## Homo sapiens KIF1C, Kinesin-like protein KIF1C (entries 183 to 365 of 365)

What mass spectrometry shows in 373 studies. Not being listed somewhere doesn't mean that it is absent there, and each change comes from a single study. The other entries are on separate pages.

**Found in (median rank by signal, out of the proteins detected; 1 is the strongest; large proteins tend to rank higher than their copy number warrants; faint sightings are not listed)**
  NCI-H1975 cells — #4100 of 7900 (1 study)
  embryonic stem cells — #4400 of 9000 (3 studies, 3300 to 4500)
  dermal fibroblasts — #3500 of 5800 (4 studies, 3200 to 4500)
  gingival fibroblasts (Homo sapiens with Human alphaherpesvirus 1) — #3300 of 5200 (1 study)
  LNCaP cells — #3800 of 6700 (3 studies, 3800 to 5700)
  coronary artery endothelial cells — #3200 of 4800 (1 study)
  HUVEC-CS cells — #3600 of 5900 (1 study)
  Panc 10.05 cells — #3400 of 5500 (1 study)
  JJN-3 cells — #4300 of 8400 (1 study)
  endothelial colony forming cells — #4200 of 8300 (1 study)
  N/TERT-1 keratinocytes — #3900 of 6900 (1 study)
  LS1034 cells — #4100 of 7900 (1 study)
  HAP1 cells — #4000 of 7400 (6 studies, 2600 to 6200)
  Huh7 cells (Homo sapiens with Severe acute respiratory syndrome coronavirus 2) — #3600 of 5900 (2 studies, 2800 to 4400)
  A549-hACE2 cells (Homo sapiens with Severe acute respiratory syndrome coronavirus 2) — #3900 of 6700 (1 study)
  intestinal epithelial cell monolayers — #3500 of 5500 (1 study)
  PANC-1 cells — #4100 of 7500 (4 studies, 3000 to 5700)
  PC-3 cells — #4100 of 7500 (4 studies, 2100 to 4300)
  T-REx-293 cells — #4500 of 8900 (1 study)
  fibroblasts (Homo sapiens with human cytomegalovirus) — #3900 of 6600 (1 study)
  KCNR cells — #4500 of 8700 (1 study)
  tumor — #3800 of 6200 (1 study)
  A549-hACE2 cells — #3900 of 6700 (1 study)
  HFFF-TERT fibroblasts (Homo sapiens with Human betaherpesvirus 5) — #4000 of 7000 (2 studies, 3500 to 4600)
  pleura — #3600 of 5500 (1 study)
  Mast97 cells — #4500 of 8700 (1 study)
  skin organoid epidermis — #4100 of 7100 (1 study)
  enteroids — #3900 of 6300 (1 study)
  BJ-5ta cells — #3900 of 6400 (1 study)
  colorectal cancer organoids — #3900 of 6200 (1 study)
  mammary xenograft tumor (Homo sapiens with Mus musculus) — #4500 of 8300 (1 study)
  sperm — #4100 of 6800 (2 studies, 3300 to 4900)
  Calu-3 cells (Homo sapiens with Severe acute respiratory syndrome coronavirus 2) — #4300 of 7400 (1 study)
  cholangiocytes — #4300 of 7500 (1 study)
  cervical squamous cell carcinoma cells — #4000 of 6300 (1 study)
  OCI-Ly1 cells — #4500 of 7900 (1 study)
  LM3 cells — #3700 of 5300 (1 study)
  stem cell-derived cerebral organoids — #3800 of 5600 (1 study)
  SW620 cells — #4400 of 7300 (2 studies, 4000 to 4700)
  Flp-In T-REx 293 cells — #4600 of 8300 (1 study)
  jejunal enteroids — #4200 of 6700 (1 study)
  SaOS-2 cells — #4300 of 7000 (1 study)
  Caco-2 cells — #4000 of 6000 (2 studies, 3300 to 4600)
  prostate cancer cells — #5000 of 9600 (1 study)
  iPSC-derived cardiomyocytes — #4800 of 8600 (2 studies, 4000 to 5500)
  SH-SY5Y cells — #4800 of 8700 (5 studies, 4700 to 5600)
  HMC3 cells — #4700 of 8200 (1 study)
  OV81.2 cells — #4400 of 7200 (1 study)
  K029A cells — #4200 of 6600 (1 study)
  U2OS cells — #4500 of 7400 (5 studies, 1700 to 4600)
  SW480 cells — #4700 of 7900 (5 studies, 2600 to 5200)
  jejunal enterocytes — #4100 of 6200 (1 study)
  K562 cells — #4800 of 8200 (4 studies, 3500 to 5100)
  NCI-H929 cells — #4900 of 8500 (1 study)
  induced hepatocytes — #4100 of 5900 (1 study)
  NCI-H1568 cells — #4500 of 7200 (1 study)
  glioblastoma cells — #5000 of 8700 (2 studies, 4300 to 5700)
  EA.hy926 cells — #4800 of 7900 (2 studies, 4700 to 4800)
  colorectal tumor — #5400 of 10000 (1 study)
  BE(2)-C cells — #4600 of 7400 (1 study)
  GAMG cells — #4600 of 7400 (1 study)
  retinal pigment epithelium — #4600 of 7100 (1 study)
  RC-K8 cells — #4800 of 7800 (1 study)
  iPSC-derived astrocytes (Homo sapiens with JC polyomavirus) — #4800 of 7600 (1 study)
  NCI-H2030 cells — #5000 of 7900 (1 study)
  293T cells — #4900 of 7600 (1 study)
  293T cells (Homo sapiens with Severe acute respiratory syndrome coronavirus 2) — #4900 of 7600 (1 study)
  AML cells — #4600 of 6600 (1 study)
  Jurkat cells — #5200 of 8400 (2 studies, 5000 to 5500)
  hESC-derived organoids — #4800 of 7200 (1 study)
  lentoid bodies — #5400 of 8700 (1 study)
  MD55A3 cells — #5000 of 7700 (1 study)
  LP-1 cells — #5200 of 8100 (1 study)
  BLM cells — #5100 of 7700 (1 study)
  QBI-293 cells — #4800 of 7000 (1 study)
  lymphoma cell lines — #5600 of 9100 (1 study)
  SEM cells — #5300 of 8100 (1 study)
  SK-MEL-147 cells — #5300 of 8000 (1 study)
  A431 cells — #5300 of 8000 (2 studies, 5200 to 5400)
  iPSC-derived macrophages — #5700 of 9100 (1 study)
  NALM-6 cells — #5400 of 8100 (1 study)
  Flp-In 293 cells — #5300 of 7700 (1 study)
  SW1463 cells — #5800 of 8600 (1 study)
  head and neck squamous cell carcinoma tumor — #6400 of 9200 (1 study)

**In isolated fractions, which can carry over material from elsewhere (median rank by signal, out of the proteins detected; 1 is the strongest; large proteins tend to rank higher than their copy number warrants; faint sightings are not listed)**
  fibroblasts, cytosol — #1500 of 6100 (1 study)
  fibroblasts, organelles (Homo sapiens with Murine respirovirus) — #1600 of 6700 (1 study)
  fibroblasts, cytosol (Homo sapiens with Murine respirovirus) — #1500 of 5900 (1 study)
  fibroblasts, organelles — #1700 of 6700 (1 study)

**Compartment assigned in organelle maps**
  nucleus (UniProt gives cytoplasm and cytoskeleton) — U2OS cells, Flp-In 293 cells, CFBE41o- cells

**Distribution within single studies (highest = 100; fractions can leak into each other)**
  pleura cancer cell lines 100, thyroid cancer cells 87, biliary tract cancer cell lines 70, large intestine cancer cell lines 60, down to haematopoietic and lymphoid cancer cell lines 27
  HCC1419 cells 100, BT-20 cells 88, SUM149PT cells 69, CAL-51 cells 69, down to HCC38 cells 57
  hepatic stellate cells 100, hepatocytes 88, liver sinusoidal endothelial cells 70, Kupffer cells 8
  foreskin fibroblasts 100, embryoid bodies 57, embryonic stem cells 56
  foreskin fibroblasts 100, embryonic stem cells 57, embryoid bodies 55
  CCRF-SB cells 100, COG-LL-356h cells 89, NALM-16 cells 60, TALL-104 cells 60, down to MOLT-13 cells 22
  HuH-6 cells 100, Huh7 cells 88, HuH-1 cells 84, HepG2 cells 74, down to SNU-182 cells 23
  NCI-H1975 cells 100, MCF7 cells 95, NCI-H2030 cells 59, BLM cells 53, down to SK-MEL-2 cells 19
  AsPC-1 cells 100, HPAC cells 63, MIA PaCa-2 cells 42, Panc 10.05 cells 40, down to SW1990 cells 15
  Huh-6 cells 100, Huh7 cells 88, HuH-1 cells 84, HepG2 cells 73, down to SNU-182 cells 22

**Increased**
  primary B cells isolated from human peripheral blood and cultured; EBV infection (4 days) vs uninfected: 1.9-fold (n=3)
  primary B cells isolated from human peripheral blood and cultured; EBV infection (7 days) vs uninfected: 2.3-fold (n=3)
  primary B cells isolated from human peripheral blood and cultured; EBV infection (14 days) vs uninfected: 2.5-fold (n=3)
  primary B cells isolated from human peripheral blood and cultured; EBV infection (28 days) vs uninfected: 3.2-fold (n=3)
  human BT-549 breast cancer cells vs human MCF-10A breast epithelial cells; BT-549 triple-negative breast cancer cells vs non-tumorigenic MCF-10A cells: 2.6-fold (n=9)
  induced hepatocytes differentiated from human iPSCs in culture vs human induced pluripotent stem cells; induced hepatocytes vs iPSCs, both control: 2.4-fold (n=5)
  small extracellular vesicles from the supernatant of human iPSC-derived astrocytes; JC polyomavirus infection (day 14) vs mock infection: 1.7-fold (n=4)
  human Ff-I01 iPSCs differentiated into hepatocyte-like cells in 2D culture; day 9 of differentiation vs day 0 iPSCs: 1.6-fold (n=3)
  human Ff-I01 iPSCs differentiated into hepatocyte-like cells in 2D culture; day 11 of differentiation vs day 0 iPSCs: 2.5-fold (n=3)
  human Ff-I01 iPSCs differentiated into hepatocyte-like cells in 2D culture; day 13 of differentiation vs day 0 iPSCs: 2.6-fold (n=3)
  human Ff-I01 iPSCs differentiated into hepatocyte-like cells in 2D culture; day 17 of differentiation vs day 0 iPSCs: 3.4-fold (n=2)
  human Ff-I01 iPSCs differentiated into hepatocyte-like cells in 2D culture; day 21 of differentiation vs day 0 iPSCs: 2.4-fold (n=3)
  human MDA-MB-231 breast cancer cells; palbociclib (7 days) vs DMSO, in serum-containing medium: 1.3-fold (n=2)
  human MDA-MB-231 breast cancer cells; palbociclib (7 days) vs DMSO, serum-free medium for the last 24 h: 1.4-fold (n=3)
  human ReNcell neural stem cells differentiated into neurons; day 8 vs day 0 of neuronal induction, 2D culture: 1.3-fold (n=2)
  human ReNcell neural stem cells differentiated into neurons; day 18 vs day 0 of neuronal induction, 2D culture: 1.6-fold (n=2)
  human VCaP prostate cancer cells after 2 days in hormone-deprived medium; 1 nM R1881 for 28 h vs DMSO: 1.6-fold (n=3)

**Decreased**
  10-week cortical organoids differentiated from human induced pluripotent stem cells vs human induced pluripotent stem cells (UCLiOO017-A-1 line); cortical organoids (IDMA medium) vs undifferentiated iPSCs: quantified only in iPSC (n=3)
  cultured human cells; FBL knockdown vs scrambled control, 96 h: 1.3-fold (n=3)
  human hiPSC-derived Ngn2-induced neurons vs human hiPSCs; Ngn2-induced neurons (18 days) vs hiPSCs: 11-fold (n=2)
  H9 human embryonic stem cells differentiating into induced neurons by NGN2 induction; day 1 vs day 0 of neuronal differentiation: 1.9-fold (n=2)
  H9 human embryonic stem cells differentiating into induced neurons by NGN2 induction; day 2 vs day 0 of neuronal differentiation: 2.1-fold (n=2)
  H9 human embryonic stem cells differentiating into induced neurons by NGN2 induction; day 4 vs day 0 of neuronal differentiation: 2.7-fold (n=2)
  H9 human embryonic stem cells differentiating into induced neurons by NGN2 induction; day 6 vs day 0 of neuronal differentiation: 4.2-fold (n=2); this study has 3 more such comparisons
  human induced pluripotent stem cells 201B7 vs human dermal fibroblasts HDF1388 in culture; iPSC 201B7 vs parental dermal fibroblasts: 1.5-fold (n=3)
  human KOLF2.1J iPSCs differentiated into neurons in culture; day 3 of neuronal differentiation vs undifferentiated iPSCs: 4.5-fold (n=5)
  human MCF7 breast cancer cells; STARD7 shRNA knockdown vs control shRNA: 3.5-fold (n=3)
  human NB1 neuroblastoma cells; ALKAL2 with lorlatinib vs ALKAL2 alone, 24 h: 1.5-fold (n=2)
  human PaTu-8902 pancreatic cancer cells; 5 uM brequinar (7 days) vs DMSO: 1.4-fold (n=3)
  human RWPE-1 benign prostate epithelial cells; KSFM vs MEM culture medium in RWPE-1 cells: 1.8-fold (n=3)
  in vitro differentiated human SGBS adipocytes; 10 µM TBBPA vs DMSO (8 days): 1.6-fold (n=4)
  in vitro differentiated human SGBS adipocytes; 10 µM TCBPA vs DMSO (8 days): 1.6-fold (n=4)

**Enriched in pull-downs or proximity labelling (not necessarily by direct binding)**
  human cells expressing BirA-FLAG fusion proteins, biotin-labelled proteins; EIF4A2-BirA-FLAG BioID vs empty BirA-FLAG BioID: 27-fold (n=2)
  human cells expressing BirA-FLAG fusion proteins, biotin-labelled proteins; EIF4A2-BirA-FLAG BioID vs EGFP-BirA-FLAG BioID: 19-fold (n=2)
  streptavidin bead pull-downs from lysates of differentiated human KM571 muscle cells; LNA phosphorothioate SSO pull-down vs beads alone: quantified only in LNA SSO (n=3)
  streptavidin bead pull-downs from lysates of differentiated human KM571 muscle cells; 2'MOE phosphorothioate SSO pull-down vs beads alone: quantified only in 2'MOE SSO (n=3)
  streptavidin bead pull-downs from lysates of differentiated human KM571 muscle cells; tcDNA phosphorothioate SSO pull-down vs beads alone: quantified only in tcDNA SSO (n=3)
  streptavidin bead pull-downs from lysates of differentiated human KM571 muscle cells; tcDNA TSB-C1 pull-down vs beads alone: quantified only in tcDNA TSB-C1 (n=3)
  streptavidin bead pull-downs from lysates of differentiated human KM571 muscle cells; tcDNA TSB-T3 pull-down vs beads alone: quantified only in tcDNA TSB-T3 (n=3)
  anti-ADAR1 pull-downs from human Flp-In T-REx 293 cells vs anti-IgG pull-downs from human Flp-In T-REx 293 cells; anti-ADAR1 IP vs IgG IP: quantified only in ADAR1 IP (n=6)
  streptavidin pull-downs of biotinylated proteins from human HEK293T cells transiently expressing APEX2 fusion proteins; GPER1-APEX2 with estradiol vs APEX2-NES control: 4.7-fold (n=3)
  GFP-Trap pull-downs from human hTERT-RPE1 cells stably expressing GFP-WDFY2 vs GFP-Trap pull-downs from human hTERT-RPE1 cells stably expressing GFP; GFP-WDFY2 pull-down vs GFP alone: 2.7-fold (n=3)
  immunoprecipitates from oocyte-like cells differentiated from human H9 embryonic stem cells with BMP4 and BOLL overexpression; anti-BOLL pull-down vs IgG control pull-down: 3.7-fold (n=2)
  RNA-binding protein eRIC pull-downs from cultured patient-derived human osteosarcoma cells; UV crosslinked vs non-crosslinked: 2-fold (n=8)
  streptavidin pull-downs of biotinylated proteins from human RKO cells expressing TurboID-TRIM52 vs streptavidin pull-downs of biotinylated proteins from human RKO cells expressing TurboID-EGFP; TurboID-TRIM52 pull-down vs TurboID-EGFP pull-down, both untreated: 3.3-fold (n=3)
  immunoprecipitates from human U2OS cells; MCL1 pull-down vs control IgG, in control siRNA cells: 7.2-fold (n=3)
  immunoprecipitates from human U2OS cells; MCL1 pull-down vs control IgG, in HUWE1 siRNA cells: 6.1-fold (n=3)

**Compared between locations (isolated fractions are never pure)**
  Homo sapiens; blood outgrowth endothelial cells vs umbilical vein endothelial cells, both untreated: 1.7-fold higher (n=3)
  Homo sapiens; cancer-associated fibroblasts vs cancer cell lines: 1.7-fold higher (n=3)
  Homo sapiens CD4+ T cells; nucleus vs cytosol, resting cells: 2-fold lower (n=3)
  Homo sapiens CD4+ T cells; membrane/organelle fraction vs cytosol, resting cells: 1.5-fold lower (n=3)
  Homo sapiens; fibroblasts vs iPSCs: 1.5-fold higher (n=3)
  Homo sapiens; foreskin fibroblasts vs H9 embryonic stem cells: 1.8-fold higher (n=3)
  Homo sapiens; foreskin fibroblasts vs HS980 embryonic stem cells: 1.7-fold higher (n=3)
  Homo sapiens; HT-29 cells vs iPSCs: 1.3-fold higher (n=3)
  human neural stem cells; nucleus vs cytosol: 1.6-fold lower (n=4)

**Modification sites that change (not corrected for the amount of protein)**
  S1033 phosphorylation (O43896): human 59M ovarian cancer cells; CT45 siRNA vs control siRNA, carboplatin: 3.6-fold lower (n=4)
  S1033 phosphorylation (O43896): human NCI-H358 lung cancer cells; MRTX1257 (72 h) vs DMSO: 1.3-fold higher (n=4)
  S1033 phosphorylation (O43896): human retinal pigment epithelial cells; okadaic acid vs untreated: 1.4-fold lower (n=3)
  S1033 phosphorylation (O43896): human pluripotent stem cells differentiating into cerebral organoids; 4 days vs 0 min of differentiation: 1.5-fold higher (n=4)
  S1033 phosphorylation (O43896): human pluripotent stem cells differentiating into cerebral organoids; 8 days vs 0 min of differentiation: 1.8-fold higher (n=4)
  S1060 phosphorylation (O43896): human cardiac myocytes (HCM) in culture; 10% serum (10 min) vs untreated: 3.2-fold higher (n=4)
  S295 phosphorylation (O43896): human SW-480 colorectal adenocarcinoma cells; LB-100 (4 µM, 12 h) vs untreated: 3.9-fold higher (n=4)
  S494 phosphorylation (O43896): human retinal pigment epithelial cells; USP7 inhibitor (4 h) vs untreated: 1.7-fold higher (n=2)
  S494 phosphorylation (O43896): human retinal pigment epithelial cells; okadaic acid vs untreated: 1.3-fold lower (n=3)
  S494 phosphorylation (O43896): human RPE1 epithelial cells; DYRK1B-SFB overexpression (doxycycline, 36 h) vs DYRK1B control line: 1.6-fold lower (n=2)
  S494 phosphorylation (O43896): human RPE-1 retinal pigment epithelial cells; DYRK1A(WT)-SFB overexpression vs parental: 2.6-fold lower (n=4)
  S494 phosphorylation (O43896): human RPE-1 retinal pigment epithelial cells; kinase-dead DYRK1A(K188R)-SFB vs wild-type DYRK1A-SFB overexpression: 2.8-fold higher (n=4)
  S494 phosphorylation (O43896): human pluripotent stem cells differentiating into cerebral organoids; 4 days vs 0 min of differentiation: 1.4-fold lower (n=4)
  S494 phosphorylation (O43896): human SW-480 colorectal adenocarcinoma cells; LB-100 (4 µM, 12 h) vs untreated: 1.8-fold higher (n=4)
  S674 and/or S676 phosphorylation (O43896): human OVCAR5 ovarian cancer cells; cisplatin for 24 h vs untreated, V5 control cells: 2.4-fold higher (n=4)
  S674 and/or S676 phosphorylation (O43896): human OVCAR5 ovarian cancer cells; cisplatin for 24 h vs untreated, V5-CT45 cells: 3.4-fold higher (n=4)
  S674 and/or S676 phosphorylation (O43896): human retinal pigment epithelial cells; USP7 inhibitor (4 h) vs untreated: 1.5-fold lower (n=2)
  S674 and/or S676 phosphorylation (O43896): human retinal pigment epithelial cells; okadaic acid vs untreated: 1.7-fold lower (n=3)
  S674 and/or S676 phosphorylation (O43896): differentiated human SGBS adipocytes at day 12 vs human SGBS preadipocytes; differentiated adipocytes (solvent) vs preadipocytes: 19-fold lower (n=4)
  S910 phosphorylation (O43896): human SU-DHL-4 cells; additional 10% serum (10 min) vs untreated: 21-fold higher (n=4)
  S915 phosphorylation (O43896): human OE19 oesophageal adenocarcinoma cells; lapatinib (24 h) vs DMSO: 1.6-fold higher (n=3)
  S990 phosphorylation (O43896): human cardiac myocytes (HCM) in culture; 10% serum (10 min) vs untreated: 2-fold higher (n=4)
  S990 phosphorylation (O43896): human HepG2 cells; 10% serum (10 min) vs untreated: 1.9-fold higher (n=4)
  S990 phosphorylation (O43896): human MIA PaCa-2 cells; 10% serum (10 min) vs untreated: 1.7-fold higher (n=4)
  S990 phosphorylation (O43896): human ML-1 cells; 10% serum (10 min) vs untreated: 1.6-fold higher (n=4)
  T1083 phosphorylation (O43896): human NCI-H358 lung cancer cells; MRTX1257 (72 h) vs DMSO: 1.4-fold higher (n=4)
  T1083 phosphorylation (O43896): human MIA PaCa-2 cells; 10% serum (10 min) vs untreated: 41-fold lower (n=4)
  T1083 phosphorylation (O43896): human PANC-1 pancreatic carcinoma cells; vvDD-IL2 vaccinia virus infection vs mock: 1.4-fold lower (n=4)